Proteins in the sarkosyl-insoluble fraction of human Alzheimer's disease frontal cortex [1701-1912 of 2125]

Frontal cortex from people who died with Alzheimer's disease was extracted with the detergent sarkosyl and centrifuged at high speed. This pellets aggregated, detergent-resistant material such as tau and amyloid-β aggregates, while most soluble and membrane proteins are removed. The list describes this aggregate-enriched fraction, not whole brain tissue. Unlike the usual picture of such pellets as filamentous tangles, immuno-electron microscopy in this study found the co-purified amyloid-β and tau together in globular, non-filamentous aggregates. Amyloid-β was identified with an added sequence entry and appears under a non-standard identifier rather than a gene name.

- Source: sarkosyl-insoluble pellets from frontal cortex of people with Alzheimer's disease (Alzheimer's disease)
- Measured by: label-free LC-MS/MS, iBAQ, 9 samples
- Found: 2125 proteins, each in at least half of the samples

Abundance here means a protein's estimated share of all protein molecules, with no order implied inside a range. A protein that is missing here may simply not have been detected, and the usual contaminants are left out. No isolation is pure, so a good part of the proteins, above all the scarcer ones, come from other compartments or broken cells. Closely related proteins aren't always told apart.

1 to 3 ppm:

| Gene | Protein id | Description | Usual location |
| --- | --- | --- | --- |
| AACS | Q86V21 | Acetoacetyl-CoA synthetase | cytoplasm and cytosol |
| AASDHPPT | Q9NRN7 | L-aminoadipate-semialdehyde dehydrogenase-phosphopantetheinyl transferase | cytoplasm and cytosol |
| ACBD6 | Q9BR61 | Acyl-CoA-binding domain-containing protein 6 | cytoplasm and nucleus |
| ACSBG1 | Q96GR2 | Long-chain-fatty-acid--CoA ligase ACSBG1 | cytoplasm and cytoplasmic vesicle |
| ADCY5 | O95622 | Adenylate cyclase type 5 | cell membrane and cell projection |
| ADNP | Q9H2P0 | Activity-dependent neuroprotector homeobox protein | nucleus and chromosome |
| AGFG2 | O95081 | Arf-GAP domain and FG repeat-containing protein 2 |  |
| AGPAT1 | Q99943 | 1-acyl-sn-glycerol-3-phosphate acyltransferase alpha | endoplasmic reticulum |
| AKR1C3 | P42330 | Aldo-keto reductase family 1 member C3 | cytoplasm |
| ALDH4A1 | P30038 | Delta-1-pyrroline-5-carboxylate dehydrogenase, mitochondrial | mitochondrion |
| ANKS1B | Q7Z6G8 | Ankyrin repeat and sterile alpha motif domain-containing protein 1B | cytoplasm and nucleus |
| AP3B1 | O00203 | AP-3 complex subunit beta-1 | cytoplasmic vesicle and clathrin-coated vesicle membrane |
| APBA1 | Q02410 | Amyloid-beta A4 precursor protein-binding family A member 1 | cytoplasm and perinuclear region |
| APBB1IP | Q7Z5R6 | Amyloid beta A4 precursor protein-binding family B member 1-interacting protein | cell membrane and cell projection |
| APPL2 | Q8NEU8 | DCC-interacting protein 13-beta | early endosome membrane and nucleus |
| ARHGAP21 | Q5T5U3 | Rho GTPase-activating protein 21 | Golgi and cell junction |
| ARHGEF11 | O15085 | Rho guanine nucleotide exchange factor 11 | cytoplasm and membrane |
| ARHGEF9 | O43307 | Rho guanine nucleotide exchange factor 9 | cytoplasm and postsynaptic density |
| ARIH1 | Q9Y4X5 | E3 ubiquitin-protein ligase ARIH1 | cytoplasm and nucleus |
| ARIH2 | O95376 | E3 ubiquitin-protein ligase ARIH2 | nucleus and cytoplasm |
| ASNS | P08243 | Asparagine synthetase [glutamine-hydrolyzing] |  |
| ATP6V0A1 | Q93050 | V-type proton ATPase 116 kDa subunit a 1 | cytoplasmic vesicle and clathrin-coated vesicle membrane |
| ATP6V1C1 | P21283 | V-type proton ATPase subunit C 1 | cytoplasmic vesicle and secretory vesicle |
| AVL9 | Q8NBF6 | Late secretory pathway protein AVL9 homolog | recycling endosome and membrane |
| BCLAF1 | Q9NYF8 | Bcl-2-associated transcription factor 1 | cytoplasm and nucleus |
| C2CD2L | O14523 | Phospholipid transfer protein C2CD2L | endoplasmic reticulum and cell membrane |
| CACNA1E | Q15878 | Voltage-dependent R-type calcium channel subunit alpha-1E | membrane |
| CAMK1G | Q96NX5 | Calcium/calmodulin-dependent protein kinase type 1G | cytoplasm and Golgi |
| CAND2 | O75155 | Cullin-associated NEDD8-dissociated protein 2 | nucleus |
| CASK | O14936 | Peripheral plasma membrane protein CASK | nucleus and cytoplasm |
| CCT8 | P50990 | T-complex protein 1 subunit theta | cytoplasm and cytoskeleton |
| CDK14 | O94921 | Cyclin-dependent kinase 14 | cell membrane and cytoplasm |
| CKAP5 | Q14008 | Cytoskeleton-associated protein 5 | cytoplasm and cytoskeleton |
| CKMT2 | P17540 | Creatine kinase S-type, mitochondrial | mitochondrion |
| CLASP2 | O75122 | CLIP-associating protein 2 | cytoplasm and cytoskeleton |
| CLCN6 | P51797 | H(+)/Cl(-) exchange transporter 6 | late endosome membrane |
| CLSTN1 | O94985 | Calsyntenin-1 | postsynaptic cell membrane and endoplasmic reticulum |
| CYP46A1 | Q9Y6A2 | Cholesterol 24-hydroxylase | endoplasmic reticulum and microsome membrane |
| CYRIB | Q9NUQ9 | CYFIP-related Rac1 interactor B | membrane and mitochondrion |
| DDAH2 | O95865 | Putative hydrolase DDAH2 | cytoplasm and mitochondrion |
| DECR1 | Q16698 | 2,4-dienoyl-CoA reductase [(3E)-enoyl-CoA-producing], mitochondrial | mitochondrion |
| DES | P17661 | Desmin | cytoplasm and myofibril |
| DGLUCY | Q7Z3D6 | D-glutamate cyclase, mitochondrial | mitochondrion |
| DHX15 | O43143 | ATP-dependent RNA helicase DHX15 | nucleus and nucleolus |
| DHX30 | Q7L2E3 | ATP-dependent RNA helicase DHX30 | cytoplasm and mitochondrion |
| DKK3 | Q9UBP4 | Dickkopf-related protein 3 | secreted |
| DNAJB4 | Q9UDY4 | DnaJ homolog subfamily B member 4 | cytoplasm and cell membrane |
| EFR3B | Q9Y2G0 | Protein EFR3 homolog B | cell membrane and cytoplasm |
| EHD1 | Q9H4M9 | EH domain-containing protein 1 | recycling endosome membrane and early endosome membrane |
| EIF2S3/EIF2S3B | P41091 | Eukaryotic translation initiation factor 2 subunit 3 | cytoplasm and cytosol |
| EIF4E2 | O60573 | Eukaryotic translation initiation factor 4E type 2 | cytoplasm and p-body |
| ELMO1 | Q92556 | Engulfment and cell motility protein 1 | cytoplasm and cell membrane |
| ENGASE | Q8NFI3 | Cytosolic endo-beta-N-acetylglucosaminidase | cytoplasm and cytosol |
| EPB41L5 | Q9HCM4 | Band 4.1-like protein 5 | cytoplasm and cell junction |
| EPHX1 | P07099 | Epoxide hydrolase 1 | microsome membrane and endoplasmic reticulum |
| ERI3 | O43414 | ERI1 exoribonuclease 3 |  |
| EVI5L | Q96CN4 | EVI5-like protein |  |
| EXOC3L4 | Q17RC7 | Exocyst complex component 3-like protein 4 |  |
| FAM131B | Q86XD5 | Protein FAM131B |  |
| FERMT2 | Q96AC1 | Fermitin family homolog 2 | cytoplasm and cell cortex |
| FH | P07954 | Fumarate hydratase, mitochondrial | mitochondrion and cytoplasm |
| FIP1L1 | Q6UN15 | Pre-mRNA 3'-end-processing factor FIP1 | nucleus |
| GABRA2 | P47869 | Gamma-aminobutyric acid receptor subunit alpha-2 | postsynaptic cell membrane and cell membrane |
| GAPVD1 | Q14C86 | GTPase-activating protein and VPS9 domain-containing protein 1 | membrane and endosome |
| GCA | P28676 | Grancalcin | cytoplasm and cytoplasmic granule membrane |
| GET4 | Q7L5D6 | Golgi to ER traffic protein 4 homolog | cytoplasm and cytosol |
| GIGYF2 | Q6Y7W6 | GRB10-interacting GYF protein 2 |  |
| GIT2 | Q14161 | ARF GTPase-activating protein GIT2 |  |
| GLOD4 | Q9HC38 | Glyoxalase domain-containing protein 4 | mitochondrion |
| GLTP | Q9NZD2 | Glycolipid transfer protein | cytoplasm |
| GNPDA1 | P46926 | Glucosamine-6-phosphate deaminase 1 | cytoplasm |
| GRK2 | P25098 | Beta-adrenergic receptor kinase 1 | cytoplasm and cell membrane |
| GRK6 | P43250 | G protein-coupled receptor kinase 6 | membrane |
| GSR | P00390 | Glutathione reductase, mitochondrial | mitochondrion and cytoplasm |
| GUCY1A2 | P33402 | Guanylate cyclase soluble subunit alpha-2 | cytoplasm |
| GUCY1B1 | Q02153 | Guanylate cyclase soluble subunit beta-1 | cytoplasm |
| GYG1 | P46976 | Glycogenin-1 | cytoplasm and nucleus |
| GYS1 | P13807 | Glycogen [starch] synthase, muscle |  |
| HAGH | Q16775 | Hydroxyacylglutathione hydrolase, mitochondrial | mitochondrion and cytoplasm |
| HDHD2 | Q9H0R4 | Haloacid dehalogenase-like hydrolase domain-containing protein 2 |  |
| HINT2 | Q9BX68 | Adenosine 5'-monophosphoramidase HINT2 | mitochondrion |
| HIP1R | O75146 | Huntingtin-interacting protein 1-related protein | cytoplasm and perinuclear region |
| HSDL2 | Q6YN16 | Hydroxysteroid dehydrogenase-like protein 2 | peroxisome and mitochondrion |
| INPP5D | Q92835 | Phosphatidylinositol 3,4,5-trisphosphate 5-phosphatase 1 | cytoplasm and cell membrane |
| IQSEC3 | Q9UPP2 | IQ motif and SEC7 domain-containing protein 3 | cytoplasm and postsynaptic density |
| ITCH | Q96J02 | E3 ubiquitin-protein ligase Itchy homolog | cell membrane and cytoplasm |
| KARS1 | Q15046 | Lysine--tRNA ligase | cytoplasm and cytosol |
| KATNB1 | Q9BVA0 | Katanin p80 WD40 repeat-containing subunit B1 | cytoplasm and cytoskeleton |
| KCTD16 | Q68DU8 | BTB/POZ domain-containing protein KCTD16 | presynaptic cell membrane and postsynaptic cell membrane |
| KNDC1 | Q76NI1 | Kinase non-catalytic C-lobe domain-containing protein 1 | cell projection and dendrite |
| KPNA3 | O00505 | Importin subunit alpha-4 | cytoplasm and nucleus |
| KPNA4 | O00629 | Importin subunit alpha-3 | cytoplasm and nucleus |
| KSR1 | Q8IVT5 | Kinase suppressor of Ras 1 | cytoplasm and membrane |
| KSR2 | Q6VAB6 | Kinase suppressor of Ras 2 | cytoplasm and membrane |
| KYAT1 | Q16773 | Kynurenine--oxoglutarate transaminase 1 | cytoplasm and cytosol |
| LGALS8 | O00214 | Galectin-8 | cytoplasmic vesicle and cytoplasm |
| LGI3 | Q8N145 | Leucine-rich repeat LGI family member 3 | secreted and cytoplasmic vesicle |
| LMNB2 | Q03252 | Lamin-B2 | nucleus |
| LPCAT4 | Q643R3 | Lysophospholipid acyltransferase LPCAT4 | endoplasmic reticulum |
| LYPLAL1 | Q5VWZ2 | Lysophospholipase-like protein 1 | cytoplasm and cytosol |
| MACROD1 | Q9BQ69 | ADP-ribose glycohydrolase MACROD1 | nucleus |
| MAP2K7 | O14733 | Dual specificity mitogen-activated protein kinase kinase 7 | nucleus and cytoplasm |
| MAP4K2 | Q12851 | Mitogen-activated protein kinase kinase kinase kinase 2 | cytoplasm and basolateral cell membrane |
| MAP4K4 | O95819 | Mitogen-activated protein kinase kinase kinase kinase 4 | cytoplasm |
| MAP6D1 | Q9H9H5 | MAP6 domain-containing protein 1 | Golgi and cytoplasm |
| MAP7D1 | Q3KQU3 | MAP7 domain-containing protein 1 | cytoplasm and cytoskeleton |
| MARK1 | Q9P0L2 | Serine/threonine-protein kinase MARK1 | cell membrane and cytoplasm |
| MBOAT7 | Q96N66 | Membrane-bound acylglycerophosphatidylinositol O-acyltransferase MBOAT7 | endoplasmic reticulum |
| MCF2L | O15068 | Guanine nucleotide exchange factor DBS | cytoplasm and cell membrane |
| ME1 | P48163 | NADP-dependent malic enzyme | cytoplasm |
| MICAL3 | Q7RTP6 | [F-actin]-monooxygenase MICAL3 | cytoplasm and cell cortex |
| MNDA | P41218 | Myeloid cell nuclear differentiation antigen | nucleus and cytoplasm |
| MORC3 | Q14149 | MORC family CW-type zinc finger protein 3 | nucleus and nucleoplasm |
| MPI | P34949 | Mannose-6-phosphate isomerase | cytoplasm |
| MVD | P53602 | Diphosphomevalonate decarboxylase | cytoplasm |
| MYO1B | O43795 | Unconventional myosin-Ib |  |
| NBAS | A2RRP1 | NBAS subunit of NRZ tethering complex | cytoplasm and endoplasmic reticulum |
| NCKAP1 | Q9Y2A7 | Nck-associated protein 1 | cell membrane and cell projection |
| NDUFS3 | O75489 | NADH dehydrogenase [ubiquinone] iron-sulfur protein 3, mitochondrial | mitochondrion |
| NDUFV1 | P49821 | NADH dehydrogenase [ubiquinone] flavoprotein 1, mitochondrial | mitochondrion |
| NEBL | O76041 | Nebulette | cytoplasm |
| NFS1 | Q9Y697 | Cysteine desulfurase | mitochondrion and cytoplasm |
| NOP56 | O00567 | Nucleolar protein 56 | nucleus and nucleolus |
| NR3C1 | P04150 | Glucocorticoid receptor | cytoplasm and nucleus |
| NSUN2 | Q08J23 | RNA cytosine C(5)-methyltransferase NSUN2 | nucleus and nucleolus |
| NXF1 | Q9UBU9 | Nuclear RNA export factor 1 | nucleus and nucleoplasm |
| OGFR | Q9NZT2 | Opioid growth factor receptor | cytoplasm and nucleus |
| OSBPL8 | Q9BZF1 | Oxysterol-binding protein-related protein 8 | endoplasmic reticulum and nucleus |
| PABPC4 | Q13310 | Polyadenylate-binding protein 4 | cytoplasm |
| PCBP4 | P57723 | Poly(rC)-binding protein 4 | cytoplasm |
| PGLS | O95336 | 6-phosphogluconolactonase | cytoplasm |
| PITPNM2 | Q9BZ72 | Membrane-associated phosphatidylinositol transfer protein 2 | endomembrane system |
| PJA2 | O43164 | E3 ubiquitin-protein ligase Praja-2 | cytoplasm and cell membrane |
| PLEKHA6 | Q9Y2H5 | Pleckstrin homology domain-containing family A member 6 |  |
| POLR1C | O15160 | DNA-directed RNA polymerases I and III subunit RPAC1 | nucleus and nucleolus |
| PPP1R3F | Q6ZSY5 | Protein phosphatase 1 regulatory subunit 3F | membrane |
| PRMT5 | O14744 | Protein arginine N-methyltransferase 5 | cytoplasm and nucleus |
| PRP4K | Q13523 | Serine/threonine-protein kinase PRP4 homolog | nucleus and chromosome |
| PRPF6 | O94906 | Pre-mRNA-processing factor 6 | nucleus and nucleoplasm |
| PSD2 | Q9BQI7 | PH and SEC7 domain-containing protein 2 | cell membrane and cell projection |
| PTPN6 | P29350 | Tyrosine-protein phosphatase non-receptor type 6 | cytoplasm and nucleus |
| R3HDM2 | Q9Y2K5 | R3H domain-containing protein 2 | nucleus |
| RAB15 | P59190 | Ras-related protein Rab-15 | cell membrane |
| RAB4B | P61018 | Ras-related protein Rab-4B | cell membrane and early endosome membrane |
| RABL3 | Q5HYI8 | Rab-like protein 3 |  |
| RAD21 | O60216 | Double-strand-break repair protein rad21 homolog | nucleus and chromosome |
| RANBP2 | P49792 | E3 SUMO-protein ligase RanBP2 | nucleus and nuclear pore complex |
| RASA2 | Q15283 | Ras GTPase-activating protein 2 | cytoplasm and perinuclear region |
| RASGRF1 | Q13972 | Ras-specific guanine nucleotide-releasing factor 1 |  |
| RASGRP2 | Q7LDG7 | RAS guanyl-releasing protein 2 | cytoplasm and cytosol |
| RBM10 | P98175 | RNA-binding protein 10 | nucleus |
| RBM25 | P49756 | RNA-binding protein 25 | nucleus and cytoplasm |
| RBM42 | Q9BTD8 | RNA-binding protein 42 | nucleus and cytoplasm |
| RPA2 | P15927 | Replication protein A 32 kDa subunit | nucleus and pml body |
| RPS18 | P62269 | Small ribosomal subunit protein uS13 | cytoplasm |
| RRM2B | Q7LG56 | Ribonucleoside-diphosphate reductase subunit M2 B | cytoplasm and nucleus |
| RTF1 | Q92541 | RNA polymerase-associated protein RTF1 homolog | nucleus and nucleoplasm |
| RUFY1 | Q96T51 | RUN and FYVE domain-containing protein 1 | early endosome membrane |
| RUFY2 | Q8WXA3 | RUN and FYVE domain-containing protein 2 | nucleus |
| SARS1 | P49591 | Serine--tRNA ligase, cytoplasmic | cytoplasm and nucleus |
| SART1 | O43290 | U4/U6.U5 tri-snRNP-associated protein 1 | nucleus |
| SCFD1 | Q8WVM8 | Sec1 family domain-containing protein 1 | cytoplasm and endoplasmic reticulum |
| SDHA | P31040 | Succinate dehydrogenase [ubiquinone] flavoprotein subunit, mitochondrial | mitochondrion |
| SEC24B | O95487 | Protein transport protein Sec24B | cytoplasmic vesicle and copii-coated vesicle membrane |
| SERPINA1 | P01009 | Alpha-1-antitrypsin | secreted and endoplasmic reticulum |
| SKIC3 | Q6PGP7 | Superkiller complex protein 3 | cytoplasm and nucleus |
| SLC17A7 | Q9P2U7 | Vesicular glutamate transporter 1 | cytoplasmic vesicle and secretory vesicle |
| SLC4A10 | Q6U841 | Sodium-driven chloride bicarbonate exchanger | basolateral cell membrane and apical cell membrane |
| SLC4A1AP | Q9BWU0 | Kanadaptin | nucleus and cytoplasm |
| SLK | Q9H2G2 | STE20-like serine/threonine-protein kinase | cytoplasm |
| SMARCB1 | Q12824 | SWI/SNF-related matrix-associated actin-dependent regulator of chromatin subfamily B member 1 | nucleus |
| SMC3 | Q9UQE7 | Structural maintenance of chromosomes protein 3 | nucleus and chromosome |
| SMOC1 | Q9H4F8 | SPARC-related modular calcium-binding protein 1 | secreted and extracellular space |
| SNAP29 | O95721 | Synaptosomal-associated protein 29 | cytoplasm and Golgi |
| SORD | Q00796 | Sorbitol dehydrogenase | mitochondrion and cell projection |
| SPIRE1 | Q08AE8 | Protein spire homolog 1 | cytoplasm and cytoskeleton |
| SRM | P19623 | Spermidine synthase |  |
| SRSF11 | Q05519 | Serine/arginine-rich splicing factor 11 | nucleus |
| SSH3 | Q8TE77 | Protein phosphatase Slingshot homolog 3 | cytoplasm and cytoskeleton |
| STAT2 | P52630 | Signal transducer and activator of transcription 2 | cytoplasm and nucleus |
| STAT6 | P42226 | Signal transducer and activator of transcription 6 | cytoplasm and nucleus |
| STAU2 | Q9NUL3 | Double-stranded RNA-binding protein Staufen homolog 2 | cytoplasm and nucleus |
| STX7 | O15400 | Syntaxin-7 | early endosome membrane |
| SULT1A1/SULT1A2 | P50225 | Sulfotransferase 1A1 | cytoplasm |
| SYNE1 | Q8NF91 | Nesprin-1 | nucleus and cytoplasm |
| SYNPO | Q8N3V7 | Synaptopodin | cytoplasm and cytoskeleton |
| TAOK1 | Q7L7X3 | Serine/threonine-protein kinase TAO1 | cytoplasm |
| TBC1D1 | Q86TI0 | TBC1 domain family member 1 | nucleus |
| TBL1XR1 | Q9BZK7 | F-box-like/WD repeat-containing protein TBL1XR1 | nucleus |
| TBL2 | Q9Y4P3 | Transducin beta-like protein 2 |  |
| TIPRL | O75663 | TIP41-like protein | cytoplasm |
| TNIK | Q9UKE5 | TRAF2 and NCK-interacting protein kinase | nucleus and cytoplasm |
| TOM1L2 | Q6ZVM7 | TOM1-like protein 2 |  |
| TRAPPC2L | Q9UL33 | Trafficking protein particle complex subunit 2-like protein | cytoplasm and perinuclear region |
| TSC1 | Q92574 | Hamartin | lysosome and cytoplasm |
| TSC2 | P49815 | Tuberin | lysosome and cytoplasm |
| U2SURP | O15042 | U2 snRNP-associated SURP motif-containing protein | nucleus |
| UBLCP1 | Q8WVY7 | Ubiquitin-like domain-containing CTD phosphatase 1 | nucleus |
| UBR4 | Q5T4S7 | E3 ubiquitin-protein ligase UBR4 | cytoplasm and cytoskeleton |
| UBXN1 | Q04323 | UBX domain-containing protein 1 | cytoplasm |
| USP4 | Q13107 | Ubiquitin carboxyl-terminal hydrolase 4 | cytoplasm and nucleus |
| USP48 | Q86UV5 | Ubiquitin carboxyl-terminal hydrolase 48 | cytoplasm and nucleus |
| USP9X | Q93008 | Ubiquitin carboxyl-terminal hydrolase 9X | cytoplasm and cytosol |
| UTRN | P46939 | Utrophin | postsynaptic cell membrane and cytoplasm |
| VAMP7 | P51809 | Vesicle-associated membrane protein 7 | cytoplasmic vesicle and secretory vesicle membrane |
| VPS39 | Q96JC1 | Vam6/Vps39-like protein | cytoplasm and lysosome |
| VPS51 | Q9UID3 | Vacuolar protein sorting-associated protein 51 homolog | Golgi and recycling endosome |
| WDR45 | Q9Y484 | WD repeat domain phosphoinositide-interacting protein 4 | preautophagosomal structure and cytoplasm |
| YJEFN3 | A6XGL0 | YjeF N-terminal domain-containing protein 3 |  |
| YTHDF3 | Q7Z739 | YTH domain-containing family protein 3 | cytoplasm and cytosol |
| ZC3H7A | Q8IWR0 | Zinc finger CCCH domain-containing protein 7A | nucleus |
| ZFR | Q96KR1 | Zinc finger RNA-binding protein | nucleus and cytoplasm |